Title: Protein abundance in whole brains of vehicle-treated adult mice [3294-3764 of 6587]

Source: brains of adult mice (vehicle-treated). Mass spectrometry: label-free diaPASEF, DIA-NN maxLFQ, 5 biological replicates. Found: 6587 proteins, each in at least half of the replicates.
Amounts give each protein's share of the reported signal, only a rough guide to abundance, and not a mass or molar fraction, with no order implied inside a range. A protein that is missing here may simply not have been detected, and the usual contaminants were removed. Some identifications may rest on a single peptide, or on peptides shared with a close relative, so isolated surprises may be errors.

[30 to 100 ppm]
* Afg3l2
* Akap10
* Arhgap31
* Armc8
* Armt1
* Bag2
* Bcr
* Cdc37l1
* Chchd6
* Chd4
* Cnnm1
* Cox5b
* Cpq
* Creg1
* Crip2
* Crtc1
* Ctss
* Dgkd
* Dnajb5
* Eif3k
* Exosc1
* Fkbp15
* Golt1b
* Hddc2
* Ip6k1
* Itih4
* Kalrn
* Magi2
* Mrps30
* Mtmr7
* Mtss2
* Ndufb1
* Necap2
* Nudt18
* Nudt5
* Pgam5
* Pir
* Ptbp1
* Pten
* Qrsl1
* Rfk
* Rnf123
* Rpa3
* Sart1
* Scamp5
* Selenof
* Slc39a10
* Smarca4/Smarca2
* Sos2/Sos1
* Tmem33
* Tnfaip8l3
* Ttc9c
* Ubap2l
* Vps4a
* Yrdc
* Ythdf3
* Zwint

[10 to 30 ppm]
* 2310061I04Rik
* A2m
* Aars2
* Aatk
* Abi3
* Adam10
* Adar
* Adcy9
* Adgrb1
* Adh1
* Adhfe1
* Agpat4
* Ahdc1
* Ahi1
* Ahnak
* Aida
* Aifm3
* Anapc1
* Anapc4
* Angel2
* Ankrd28
* Ankrd63
* Apba2
* Arfgef1
* Arhgap32
* Arid1b
* Arl2
* Asphd1
* Atg16l1
* B4galnt1
* Bcam
* Bcl2l1
* Bclaf1
* Bcs1l
* Becn1
* Brinp3/Brinp2
* Cacnb4
* Cald1
* Camsap1
* Carmil1
* Casp3
* Cavin1
* Cc2d1a
* Ccs
* Cdc23
* Cdk4
* Cdk5r2
* Cdkn2aip
* Cfap36
* Cfdp1
* Cfh
* Chchd4
* Chd5/Chd4
* Chga
* Chn1
* Clpb
* Clpx
* Clstn3
* Cnbp
* Cnih2
* Cntn3/Cntn4
* Cntnap4
* Coa7
* Cog2
* Commd10
* Copz1
* Cpped1
* Cpsf2
* Crabp1
* Crppa
* Csf1r
* Csnk1g2/Csnk1g3
* Ctu1
* Cx3cl1
* Cyb5r1
* Cybc1
* Cyth2
* Czib
* Daglb
* Dcakd
* Dcc
* Dcxr
* Ddn
* Ddx46
* Dus3l
* Dusp12
* Edf1
* Efnb3
* Efr3a
* Elavl3
* Elavl4
* Elp4
* Eml1
* Entpd1
* Ergic1
* Esyt1
* Evl
* Exd2
* Extl2
* Faf2
* Fam91a1
* Fdx2
* Fhit
* Fibp
* Fig4
* Fnbp1
* Fundc1
* Fxr1
* Gale
* Gamt
* Garem1
* Gatc
* Gatm
* Gc
* Gcc1
* Gfra1
* Gigyf1
* Gldc
* Glyr1
* Gnat2
* Gnpat
* Gramd1b
* Grip1
* Gtf3c1
* H2ac21
* Hapln2
* Hars2
* Hcn4/Hcn2/Hcn1
* Heatr5b
* Hecw2
* Hepacam
* Herc1
* Hip1
* Hk2/Hk1
* Hlcs
* Hscb
* Hsd11b1
* Hsdl2
* Hycc1/Hycc2
* Ift22
* Igf2r
* Immt
* Inpp5f
* Ints3
* Ipo11
* Ipo13
* Irf2bp2
* Itfg2
* Itgb1
* Itih2
* Itsn2
* Jakmip1
* Kcmf1
* Kcna6
* Kctd4
* Khdrbs3
* Kiaa1549
* Kifc2
* Kmt2d
* Kng1
* Larp6
* Lars2
* Lgals1
* Lman2
* Lmnb1
* Lrch1
* Lrfn3
* Lrrc4c
* Lrrc73
* Lrrc8a
* Lrtm2
* Lyst
* Lztfl1
* Magi3
* Man2b1
* Maob
* Map4k3
* Map4k4/Mink1
* Map6d1
* Mapk11
* Marchf5
* Matk
* Matn4
* Mb21d2
* Mcam
* Mcrip1
* Mia3
* Mlycd
* Mob1b/Mob1a
* Mon1b
* Mrpl1
* Mrpl15
* Mrpl24
* Mrpl27
* Mrpl47
* Mrpl54
* Msi2
* Mta1/Mta3
* Mtm1
* Mtmr14
* Mto1
* Mtr
* Mxra7
* Myl12b
* Mylk
* Naa15
* Nbas
* Ndufaf1
* Ndufaf7
* Ndufb3
* Ndufs8
* Nelfb
* Nenf
* Neo1
* Ngly1
* Nhsl2
* Nkiras1
* Nqo2
* Nt5e
* Nub1
* Nubpl
* Nudt16l1
* Nup205
* Nyap2
* Obi1
* Ociad2
* Odr4
* Ogfod1
* Osbp2
* Osbpl6
* Otud4
* Otud6b
* Oxsm
* Pabpc6
* Paip1
* Pald1
* Pank2
* Parp3
* Parva
* Pcdh7
* Pdcd4
* Pde1c
* Pde8b
* Pex5
* Pgm2
* Pgs1
* Phka1
* Pigk
* Pih1d1
* Pik3ca
* Pikfyve
* Pitpnm3
* Plin3
* Plxnb1
* Pnck
* Pofut2
* Polr1c
* Polr2h
* Ppat
* Ppih
* Ppp1r12b
* Ppp1r16b
* Ppp1r8
* Ppp2r2d
* Ppp4r4
* Praf2
* Prcp
* Prex2
* Prkaa2
* Prkab2
* Prkci
* Psd
* Psmb7
* Psme3
* Pum1
* Uncharacterized protein KIAA0930 homolog (Q3UE31)
* Rab3ip
* Rabgef1
* Rae1
* Rap2c
* Rapgef1
* Rbm25
* Rbm26
* Rbm42
* Reep2
* Renbp
* Rheb
* Rmdn3
* Rnf11
* Rnf20
* Rnf34
* Robo2
* Rp2
* Rpap3
* Rps6kb1
* Rraga
* Rras
* Rtn4rl2
* S100a16
* Sbno1/Sbno2
* Scg5
* Scrn2
* Sec16a
* Sec23b
* Selenoo
* Serinc3
* Serpinb9
* Sh3bgrl3
* Sipa1l1
* Slc16a1
* Slc25a35
* Slc25a46
* Slc27a1
* Slc30a1
* Slc39a12
* Slc39a6
* Slc4a7
* Slc4a8
* Slc6a7
* Slc9a1
* Slc9a6
* Smarce1
* Smchd1
* Smpd3
* Smyd3
* Smyd5
* Snapin
* Sncg
* Snrk
* Snrpd1
* Snx16
* Sorbs1
* Sorbs2
* Sorcs2
* Sorcs3
* Sorl1
* Sos1
* Spats1
* Specc1
* Spmip4
* Spon1
* Spred2/Spred1
* Spred3
* Ssbp1
* Stac2
* Stambp
* Stk25
* Stk3/Stk4
* Strada
* Stt3b
* Stx8
* Stxbp3
* Stxbp5
* Syap1
* Syt3
* Tab1
* Tamm41
* Taok2
* Tars2
* Tbc1d9b
* Tbl1xr1
* Tbr1
* Tecpr2
* Tgm2
* Thnsl2
* Thumpd3
* Timm10
* Tm9sf3
* Tmed8
* Tmem106b
* Tmem14c
* Tmem167a
* Tmem38a
* Tmsb4x
* Tnfrsf21
* Tns1
* Tph2
* Trappc1
* Trappc14
* Trappc6b
* Trip11
* Trp53i11
* Trp53rka
* Tsc22d1
* Tsen34
* Tsfm
* Ttc39c
* Ttc8
* Ttc9
* Tubgcp2
* Tusc3
* Txndc9
* Ubash3b
* Ube2g1
* Ube2h
* Uck1
* Ufl1
* Uros
* Usf3
* Usp13
* Usp25
* Uvrag
* Vps13d
* Vps28
* Vps35l
* Vps37a
* Vti1a
* Wdfy3
* Wdr45
* Wdr5
* Wdsub1
* Xpo4
* Zfand2b
* Znrd2